== VIT_10s0116g01540 – Aminomethyltransferase, Vitis vinifera [F6H7I9] ==

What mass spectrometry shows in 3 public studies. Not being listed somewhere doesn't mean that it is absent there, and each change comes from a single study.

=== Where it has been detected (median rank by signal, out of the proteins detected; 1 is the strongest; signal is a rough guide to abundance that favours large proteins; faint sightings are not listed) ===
leaf (Vitis vinifera with Grapevine red blotch virus) | #22 of 3000 (1 study)
leaf | #22 of 2900 (1 study)
young leaf | #46 of 2400 (1 study)
young leaf (Vitis vinifera with Grapevine red blotch virus) | #47 of 2400 (1 study)
leaf petiole (Vitis vinifera with Grapevine red blotch virus) | #210 of 4000 (1 study)
leaf petiole | #260 of 3900 (1 study)
berry skin | #250 of 1000 (1 study)
berry skin (Vitis vinifera with Vitis berlandieri with Vitis riparia) | #260 of 1000 (1 study)
berry mesocarp | #370 of 1400 (1 study)
berry skin (Vitis vinifera with Vitis labrusca) | #380 of 820 (1 study)

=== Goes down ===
veraison vs pre-veraison, in berry mesocarp of Niagara Rosada grapevine: 1.8-fold (n=3)
post-veraison vs pre-veraison, in berry mesocarp of Niagara Rosada grapevine: 1.6-fold (n=3)